**Exosc10, Exosome complex component 10 in Mus musculus [P56960]**

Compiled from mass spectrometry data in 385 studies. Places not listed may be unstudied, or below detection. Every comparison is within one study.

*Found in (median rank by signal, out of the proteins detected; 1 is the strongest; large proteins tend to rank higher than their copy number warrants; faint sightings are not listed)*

* B16-F10 cells — no. 400 of 7400 (1 study)
* activated CD4+ T cells — no. 330 of 4600 (2 studies, 190 to 470)
* MH22a cells — no. 570 of 6300 (1 study)
* lymph node T cells — no. 640 of 7000 (1 study)
* LLC cells — no. 580 of 5500 (1 study)
* colon epithelium (Mus musculus with Citrobacter rodentium) — no. 770 of 6300 (1 study)
* naive CD4+ T cells — no. 600 of 3800 (3 studies, 530 to 1100)
* Pfa1 embryonic fibroblasts — no. 430 of 1900 (1 study)
* E0771 cells — no. 770 of 6000 (1 study)
* activated B cells — no. 880 of 7800 (2 studies, 800 to 950)
* T cells — no. 790 of 6100 (3 studies, 750 to 1700)
* marginal zone B cells — no. 780 of 4900 (1 study)
* splenic marginal zone B cells — no. 780 of 4900 (1 study)
* spleen B cells — no. 870 of 5900 (2 studies, 800 to 940)
* retinal progenitor cells — no. 780 of 4700 (1 study)
* blood progenitor cells — no. 1100 of 8300 (1 study)
* N9 microglia — no. 970 of 6300 (1 study)
* NSC-34 cells — no. 990 of 6300 (1 study)
* cortical GFP-negative cells — no. 720 of 3200 (1 study)
* ML-1 cells — no. 1100 of 7000 (1 study)
* primary neurons — no. 1200 of 9200 (1 study)
* B cells — no. 1100 of 6000 (3 studies, 310 to 1100)
* Th2 cells — no. 1200 of 7200 (2 studies, 1100 to 1400)
* spermatocytes — no. 1200 of 7000 (1 study)
* cytotoxic T cells — no. 1200 of 6600 (5 studies, 1100 to 1500)
* Th17 cells — no. 1000 of 4600 (2 studies, 550 to 1500)
* B16 cells — no. 1200 of 5600 (1 study)
* anterior presomitic mesoderm — no. 1300 of 7500 (1 study)
* embryo head — no. 1400 of 7400 (1 study)
* spermatogonia — no. 1200 of 5900 (2 studies, 1200 to 1300)
* pre-B cells — no. 910 of 3100 (1 study)
* Ba/F3 cells — no. 1200 of 4900 (3 studies, 680 to 1400)
* induced regulatory T cells — no. 1000 of 3800 (1 study)
* naive CD8+ T cells — no. 1100 of 4700 (2 studies, 760 to 1500)
* T-cell blasts — no. 1100 of 4100 (1 study)
* CD8+ T cells — no. 1400 of 6500 (14 studies, middle half 1200 to 1900)
* somites — no. 1500 of 7500 (1 study)
* MutuDC cells — no. 1400 of 6400 (1 study)
* colon epithelial cells — no. 1400 of 6800 (3 studies, 1400 to 1800)
* preMegE bone marrow progenitors — no. 1100 of 4200 (1 study)
* CGR8 cells — no. 1400 of 6000 (1 study)
* embryonic stem cells — no. 1200 of 5000 (24 studies, middle half 1000 to 1600)
* BV-2 cells — no. 1400 of 6200 (3 studies, 1400 to 2800)
* pluripotent stem cells — no. 1500 of 7000 (1 study)
* spinal cord stem cell cultures — no. 1300 of 4900 (1 study)
* head — no. 1400 of 5800 (1 study)
* embryo — no. 1400 of 5700 (1 study)
* gastruloids — no. 1300 of 5000 (1 study)
* blastocyst — no. 1300 of 4400 (3 studies, 1200 to 2300)
* preCFU-E bone marrow progenitors — no. 1300 of 4400 (1 study)
* posterior presomitic mesoderm — no. 1700 of 7400 (1 study)
* AML cells — no. 1500 of 5600 (1 study)
* bone marrow pro/pre-B cells — no. 1300 of 4200 (1 study)
* muscle satellite cells — no. 1000 of 2700 (1 study)
* spinal cord neural stem cells — no. 1500 of 5400 (1 study)
* Y1 cells — no. 1200 of 3400 (1 study)
* Neuro-2a cells — no. 1700 of 6900 (3 studies, 1100 to 2300)
* LM3 cells — no. 1600 of 5800 (1 study)
* γδT17 cells — no. 1700 of 6100 (1 study)
* primary myoblasts — no. 1500 of 5000 (2 studies, 1000 to 2100)
* neocortex — no. 1600 of 5100 (1 study)
* CD4+ T cells — no. 1800 of 6600 (8 studies, middle half 1300 to 1900)
* KPK cells — no. 1400 of 3700 (1 study)
* mini-oocytes — no. 1800 of 6000 (1 study)
* neural retina — no. 1800 of 6200 (2 studies, 1600 to 2000)
* bone marrow inflammatory monocytes — no. 1900 of 6700 (1 study)
* hepatoma cells — no. 2200 of 8600 (1 study)
* skeletal muscle — no. 1700 of 5600 (4 studies, 1600 to 4200)
* dorsal root ganglion macrophages — no. 1000 of 1900 (1 study)
* bone marrow — no. 1900 of 6200 (3 studies, 1900 to 2200)
* CLU177 cells — no. 1500 of 4100 (1 study)
* hepatocytes — no. 2000 of 7100 (2 studies, 1300 to 2700)
* KP-1 cells — no. 1400 of 3600 (1 study)
* leukemia stem cells — no. 1900 of 6100 (2 studies, 1500 to 2200)
* J774A.1 cells — no. 1900 of 5900 (1 study)
* Hepa 1-6 cells — no. 2200 of 7800 (1 study)
* BMA3.1A7 cells — no. 1800 of 5500 (1 study)
* heart left ventricle — no. 1800 of 5100 (1 study)
* adipose tissue — no. 2000 of 6500 (1 study)
* glomeruli — no. 2500 of 9700 (1 study)
* fibroblasts — no. 2000 of 6400 (2 studies, 1200 to 2800)
* podocytes — no. 2200 of 7400 (1 study)
* lineage-negative bone marrow cells — no. 1600 of 4000 (1 study)
* small intestine — no. 2000 of 6000 (2 studies, 430 to 3500)
* blood myeloid cells — no. 2000 of 6000 (1 study)
* spleen — no. 2100 of 6600 (11 studies, middle half 1900 to 2700)
* bone marrow monocytes — no. 1600 of 4100 (1 study)
* natural killer cells — no. 1800 of 4600 (2 studies, 1600 to 1900)
* RAW264.7 cells — no. 1900 of 5300 (3 studies, 850 to 2600)
* peritoneal exudate cells — no. 1800 of 4700 (1 study)
* forebrain — no. 2300 of 7600 (1 study)
* embryonic fibroblasts — no. 2200 of 6400 (20 studies, middle half 1300 to 2500)
* activated splenocytes — no. 1900 of 5000 (1 study)
* lung adenocarcinoma cells — no. 2000 of 5500 (1 study)
* immortalized macrophages — no. 1900 of 4900 (1 study)
* immortalized bone marrow-derived macrophages — no. 1800 of 4400 (5 studies, 930 to 2800)
* intestinal organoids — no. 2000 of 5300 (2 studies, 1400 to 2700)
* cortical neurons (Mus musculus with West Nile virus) — no. 1900 of 4800 (1 study)
* Pfa1 cells — no. 1800 of 4100 (1 study)
* thymus — no. 2500 of 7800 (3 studies, 1300 to 2700)
* NIH-3T3 cells — no. 2100 of 5300 (6 studies, 1500 to 3000)
* IMG microglial cells — no. 2600 of 7700 (2 studies, 2400 to 2700)
* Hoxb8 progenitor cells — no. 2000 of 4800 (1 study)
* cortical astrocytes — no. 2400 of 6500 (1 study)
* cortical neurons — no. 2200 of 5500 (5 studies, 1500 to 3800)
* muscle stem cells — no. 2300 of 5900 (2 studies, 2100 to 2500)
* forebrain excitatory neurons — no. 2000 of 4700 (1 study)
* GT1-7 cells — no. 2000 of 4200 (1 study)
* liver sinusoidal endothelial cells — no. 2500 of 6500 (1 study)
* MEF cells — no. 2200 of 5100 (1 study)
* neuroblastoma tumor — no. 2800 of 8200 (2 studies, 2200 to 3400)
* neural stem cells — no. 2000 of 4000 (3 studies, 1800 to 2000)
* intestinal crypts — no. 1900 of 3800 (2 studies, 1700 to 2200)
* large intestine — no. 2700 of 7300 (1 study)
* kidney tubules — no. 2500 of 6100 (2 studies, 2400 to 2500)
* Hoxb8-FL cells — no. 1600 of 2600 (1 study)
* cancer-associated fibroblasts — no. 2400 of 5500 (1 study)
* iKras PDAC cells — no. 2300 of 5100 (1 study)
* paw skin — no. 2700 of 6900 (2 studies, 2600 to 2700)
* pancreatic cancer cells — no. 2700 of 7100 (1 study)
* forearm bone — no. 2600 of 6400 (1 study)
* bone marrow neutrophils — no. 2100 of 4200 (1 study)
* bEnd.3 cells — no. 2400 of 5300 (2 studies, 1800 to 3100)
* round spermatids — no. 2600 of 6100 (2 studies, 2000 to 3200)
* mIMCD-3 cells — no. 2400 of 5100 (2 studies, 1000 to 3800)
* hematopoietic progenitor cells — no. 2700 of 6600 (1 study)
* small cell lung cancer cells — no. 2500 of 5700 (1 study)
* pancreas — no. 2900 of 7400 (2 studies, 2000 to 3800)
* cardiac outflow tract — no. 2700 of 6200 (1 study)
* microglia — no. 2600 of 6000 (9 studies, middle half 2100 to 2800)
* pelvis — no. 2700 of 6100 (1 study)
* C2C12 cells — no. 2700 of 6100 (2 studies, 2200 to 3200)
* femur — no. 2700 of 6200 (1 study)
* peritoneal mast cells — no. 2400 of 4700 (1 study)
* MIN6 cells — no. 2600 of 5600 (2 studies, 2000 to 3300)
* peritoneal macrophages — no. 2900 of 6800 (1 study)
* kidney medullary cells — no. 2300 of 4200 (1 study)
* embryonic cerebral cortex — no. 2800 of 6200 (2 studies, 2500 to 3100)
* lung fibroblasts — no. 3000 of 7100 (1 study)
* brown adipose tissue — no. 2900 of 6600 (2 studies, 2100 to 3800)
* inhibitory forebrain neurons — no. 2200 of 3800 (1 study)
* osteoclasts — no. 2100 of 3400 (1 study)
* lung — no. 3000 of 6800 (10 studies, middle half 2400 to 4100)
* heart — no. 2700 of 5500 (9 studies, middle half 2300 to 3500)
* preosteoclasts — no. 2800 of 5600 (1 study)
* pericytes — no. 2600 of 5000 (1 study)
* liver — no. 2900 of 6200 (31 studies, middle half 2600 to 3800)
* subcutaneous adipose tissue — no. 3500 of 8700 (1 study)
* visceral adipose tissue — no. 3500 of 8700 (1 study)
* nucleus pulposus — no. 2500 of 4300 (1 study)
* lung tumor — no. 2700 of 5000 (2 studies, 2300 to 3100)
* pancreatic epithelial cells — no. 2800 of 5400 (1 study)
* striatum — no. 3600 of 8800 (1 study)
* fetal liver HSPCs — no. 2200 of 3300 (1 study)
* small intestine epithelium — no. 2700 of 4900 (1 study)
* pancreatic cancer organoids — no. 2800 of 5100 (1 study)
* retina — no. 2700 of 4800 (7 studies, 1100 to 2800)
* AML12 cells — no. 2500 of 4100 (3 studies, 2400 to 3400)
* quadriceps muscle — no. 2500 of 4000 (1 study)
* primary hepatocytes — no. 2800 of 4900 (2 studies, 2500 to 3000)
* tenocytes — no. 3100 of 6200 (1 study)
* alveolar macrophages — no. 2500 of 4000 (1 study)
* proximal colon — no. 3100 of 5900 (1 study)
* pancreatic islets — no. 3700 of 8400 (3 studies, 2800 to 4200)
* intestine — no. 3600 of 7800 (2 studies)
* ileum — no. 3200 of 6100 (1 study)
* mast cells — no. 3300 of 6600 (1 study)
* distal colon — no. 3100 of 6000 (1 study)
* glomerular endothelial cells — no. 2600 of 4000 (1 study)
* Paneth cells (Mus musculus with Salmonella enterica) — no. 2800 of 4600 (1 study)
* hippocampus — no. 3600 of 7300 (5 studies, 2000 to 5600)
* gonadal adipose tissue — no. 3400 of 6400 (1 study)
* Paneth cells — no. 2900 of 4600 (1 study)
* ovary — no. 3500 of 6900 (2 studies, 2200 to 4800)
* thoracic aorta — no. 3800 of 7900 (1 study)
* astrocytes — no. 3500 of 6800 (2 studies, 2800 to 4200)
* bone marrow-derived macrophages — no. 3400 of 6300 (6 studies, 990 to 4000)
* brain endothelial cells — no. 3500 of 6400 (2 studies, 2300 to 4700)
* liver endothelial cells — no. 2800 of 4100 (1 study)
* colon — no. 4200 of 8800 (3 studies, 3200 to 4600)
* cerebral cortex — no. 3800 of 7200 (3 studies, 1600 to 5000)
* epididymal white adipose tissue — no. 3100 of 4800 (1 study)
* gastric epithelial cells — no. 3000 of 4400 (1 study)
* spinal cord macrophages — no. 4100 of 8400 (1 study)
* stomach — no. 4000 of 7700 (3 studies, 2500 to 4400)
* skin fibroblasts — no. 3400 of 5400 (1 study)
* cultured microglia — no. 3900 of 7000 (1 study)
* macrophages — no. 3400 of 5500 (2 studies, 3200 to 3600)
* colon (Mus musculus with Citrobacter rodentium) — no. 3200 of 4700 (1 study)
* intestinal epithelial cells — no. 4000 of 7300 (1 study)
* kidney glomerulus — no. 4400 of 8800 (1 study)
* kidney — no. 4000 of 7000 (8 studies, middle half 3500 to 4600)
* hypothalamus — no. 3700 of 6000 (1 study)
* glomerulus — no. 3900 of 6300 (3 studies, 3300 to 4100)
* subcutaneous white adipose tissue — no. 4100 of 7100 (2 studies, 3200 to 5000)
* testis — no. 4300 of 7800 (4 studies, 3400 to 5600)
* splenic red pulp macrophages — no. 3900 of 6400 (1 study)
* brain — no. 4500 of 8100 (6 studies, 3300 to 5600)
* thalamus — no. 4800 of 8800 (1 study)
* gonadal white adipocytes — no. 4800 of 7600 (1 study)

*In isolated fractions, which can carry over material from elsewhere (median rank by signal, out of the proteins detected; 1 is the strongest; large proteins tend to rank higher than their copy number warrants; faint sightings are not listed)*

* embryonic fibroblasts, chromatin gradient fraction 3 — no. 190 of 990 (1 study)
* embryonic fibroblasts, chromatin gradient fraction 2 — no. 260 of 1900 (1 study)
* embryonic stem cells, chromatin — no. 420 of 3500 (5 studies, 290 to 920)
* early differentiated embryonic stem cells, chromatin — no. 460 of 4200 (1 study)
* epiblast stem cells, chromatin — no. 470 of 4000 (1 study)
* C2C12 cells, nucleus — no. 580 of 5800 (1 study)
* pluripotent stem cells, chromatin — no. 680 of 5600 (1 study)
* embryonic stem cells, nuclear extract — no. 640 of 3200 (2 studies, 610 to 660)
* J774 macrophages, light membranes — no. 660 of 3100 (1 study)
* embryonic stem cells, mitotic chromosomes — no. 740 of 3100 (1 study)
* embryonic stem cells, nucleus — no. 860 of 4200 (3 studies, 180 to 1100)
* liver, nucleus — no. 740 of 2800 (1 study)

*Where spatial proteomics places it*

* nucleus — liver, RAW264.7 cells
* nucleus, non-chromatin — E14TG2a cells

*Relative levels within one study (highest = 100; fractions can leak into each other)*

* spleen 100, thymus 89
* blastocyst 100, 8-cell embryo 48, morula 41, 4-cell embryo 18, down to late 1-cell embryo 6
* microglia 100, BV-2 cells 47, cultured microglia 17
* heart 100, skeletal muscle 65, bone marrow 32, spleen 29, down to small intestine 14
* paw skin 100, sciatic nerve 21, dorsal root ganglion 16, dorsal spinal cord 14

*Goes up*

* mouse oocytes and preimplantation embryos; 8-cell embryo vs 4-cell embryo: 2.4× (n=3)
* blastocysts from C57BL/6J female x PWK/PhJ male mice, cultured in vitro from 8-cell embryos vs full-grown oocytes of C57BL/6J female mice; blastocyst vs full-grown oocyte: quantified only in Blastocyst (n=2)
* isolated colonic epithelial cells of mice; Citrobacter rodentium infection (14 days) vs uninfected, in epithelial Dhps-deleted mice: quantified only in Dhps KO infected (n=3)
* isolated colonic epithelial cells of mice; epithelial Dhps deletion vs floxed control, both infected with Citrobacter rodentium: 6.1× (n=3)
* immortalized bone-marrow-derived macrophages from mice; Pam3CSK4 priming then transfected Kdo2-lipid A vs untreated: 1.8× (n=3)
* immortalized bone-marrow-derived macrophages from mice; Pam3CSK4 priming then transfected lipid IVa vs untreated: 1.8× (n=3)
* immortalized mouse macrophages with CRISPR MARCKS knockout; LPS (6 h) vs untreated, in MARCKS knockout cells: 1.6× (n=3)
* intestinal epithelial cells isolated from the colon of mice; wild-type Citrobacter rodentium infection vs uninfected: 1.3× (n=2)
* kidney of adult male C57BL/6 mice; sepsis-associated acute kidney injury vs sepsis without kidney injury, both 24 h after LPS: 1.5× (n=6)
* liver of mice; liver-specific Lonp1 knockout vs wild type: 1.6× (n=3)
* oocyte-like cells (mini-oocytes) induced in culture from mouse embryonic stem cells vs fully grown oocytes collected from ovaries of mice; 4F mini-oocytes (day 21) vs in vivo fully grown oocytes: 14× (n=3)
* oocyte-like cells (mini-oocytes) induced in culture from mouse embryonic stem cells vs fully grown oocytes collected from ovaries of mice; 8F mini-oocytes (day 21) vs in vivo fully grown oocytes: 12× (n=3)
* mouse NIH-3T3 fibroblasts; valinomycin with oleic acid vs valinomycin alone: 2.4× (n=3)
* primary hepatocytes isolated from liver of adult male C57BL/6NTac mice and 2D-cultured vs liver of adult male C57BL/6NTac mice; 24 h 2D culture of primary hepatocytes vs whole liver: 1.7× (n=8)

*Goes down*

* cytoplasmic fraction of bone marrow cells from INR leukemic mice co-cultured with bone marrow endothelial cells; Compound 27 Elovl1 inhibitor (5 days) vs vehicle: 1.8× (n=3)
* brain of C57BL/6J mice; 4 weeks vs 1 week of age: 1.7× (n=9)
* EpCAM+ colonic epithelial cells sorted from distal colon of C57BL/6 mice; C. rodentium-attached vs non-attached cells, wild-type infection at 6 dpi: 1.4× (n=3)
* EpCAM+ colonic epithelial cells sorted from distal colon of C57BL/6 mice; C. rodentium-attached vs non-attached cells, CRM12 infection at 6 dpi: 1.3× (n=3)
* neutrophils differentiated from mouse Hoxb8 cells for 4 days vs mouse Hoxb8 cell-derived progenitors, before differentiation; day 4 neutrophils vs day 0 progenitors, control cells: 2.6× (n=3)
* mini-gut organoids grown from mouse Lgr5+ intestinal stem cells in Matrigel; differentiated enterocyte-like state (Wnt inhibition with IWP-2) vs crypt-like state (Wnt stimulation with CHIR99021): 2.1× (n=3)
* mini-gut organoids grown in Matrigel from mouse Lgr5+ intestinal stem cells; differentiated (Wnt inhibition, IWP-2) vs crypt-like (Wnt stimulation, CHIR99021): 2.1× (n=3)
* kidney of C57BL/6J mice; 4 weeks vs 1 week of age: 1.6× (n=10)
* mouse macrophages in culture; Neisseria OMVs (50 µg/mL, 24 h) vs PBS: 1.5× (n=3)
* macrophages differentiated in culture from mouse Hoxb8 progenitors with M-CSF; LPS (100 ng/ml, 24 h) vs untrained: 1.6× (n=4)
* macrophages differentiated in culture from mouse Hoxb8 progenitors with M-CSF; poly(I:C) (10 µg/ml, 24 h) vs untrained: 1.9× (n=4)
* mouse NIH-3T3 fibroblasts; valinomycin vs vehicle: 3.2× (n=3)
* oocytes isolated from mouse ovaries; postnatal day 5 vs day 2: 2.5× (n=6)
* phagosomes isolated from RAW264.7 mouse macrophages; IFN-γ activation vs resting: quantified only in resting (n=3)

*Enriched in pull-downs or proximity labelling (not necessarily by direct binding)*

* streptavidin pull-downs of EdU-labelled DNA-bound proteins from murine polyomavirus-infected C57 mouse embryonic fibroblasts; EdU pulse vs DMSO control, harvested immediately: 5.1× (n=5)
* streptavidin pull-downs of EdU-labelled DNA-bound proteins from murine polyomavirus-infected C57 mouse embryonic fibroblasts; EdU pulse-chase (2 h) vs DMSO control with 2 h chase: 10× (n=5)
* EU-RNA click-chemistry pull-downs from mouse embryonic stem cells; EU-labelled vs no-EU control, 0 h of NANOG degradation: 2.4× (n=3)
* EU-RNA click-chemistry pull-downs from mouse embryonic stem cells; EU-labelled vs no-EU control, 2 h of NANOG degradation: 2.9× (n=3)
* streptavidin pull-downs from mouse embryonic stem cells; mTurbo-RBM7 (10 min biotin) vs untagged cells (10 min biotin): 190× (n=3)
* streptavidin pull-downs of biotinylated proteins from S-phase synchronized mouse NIH3T3 cells; MCM2-TurboID pull-down vs control: quantified only in MCM2 (n=2)
* streptavidin pull-downs of biotinylated proteins from S-phase synchronized mouse NIH3T3 cells; POLE3-TurboID pull-down vs control: quantified only in POLE3 (n=2)
* streptavidin pull-downs of biotinylated proteins from S-phase synchronized mouse NIH3T3 cells; POLE4-TurboID pull-down vs control: quantified only in POLE4 (n=2)
* streptavidin pull-downs with biotinylated RNA oligonucleotides from lysate of mouse NSC-34 cells; Biotin-pd7SK pull-down vs scrambled Biotin-scr control: 4.2× (n=3)
* anti-EED pull-downs from mouse trophoblast stem cells; EED pull-down from wild-type vs Eed knockout cells: 4.7× (n=3)
* anti-KLF5 and control IgG immunoprecipitations from mouse trophoblast stem cells; KLF5 antibody pull-down vs IgG control: quantified only in TSC KLF5 (n=3)

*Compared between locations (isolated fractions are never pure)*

* Mus musculus; isolated brain endothelial cells vs full brain tissue: 4× higher (n=4)
* Mus musculus; kidney vs brain: 1.3× higher (n=2)
* Mus musculus nuclear extract; kidney vs liver, ZT4: 1.8× lower (n=3)
* Mus musculus; liver vs brain: 1.5× higher (n=2)
* Mus musculus nuclear extract; lung vs liver, ZT7: 2× lower (n=3)
* Mus musculus; mesangial cells vs endothelial cells: 1.9× lower (n=5)
* mouse neural stem cells; nucleus vs whole cell input: 2× higher (n=4)
* Mus musculus; outer nuclear layer vs photoreceptor segments, in control mice: 4.8× higher (n=6)
* Mus musculus T-cell blasts; TIS vs parental cell lysate: 2.3× lower (n=3)

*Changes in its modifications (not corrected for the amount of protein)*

* S593 phosphorylation (P56960): mouse Ba/F3 pro-B cells expressing JAK2; ruxolitinib and EPO vs EPO alone, wild-type JAK2: 2.7× lower (n=4)
* S593 phosphorylation (P56960): mouse Ba/F3 cells expressing FLT3-ITD with the insertion in the juxtamembrane domain; quizartinib (24 h) vs untreated: 2.1× lower (n=4)
* S636 phosphorylation (P56960): cultured hippocampal neurons from mouse embryos (DIV21); high KCl (56 mM, 5 min) vs low KCl (5.6 mM, 5 min): 1.8× higher (n=4)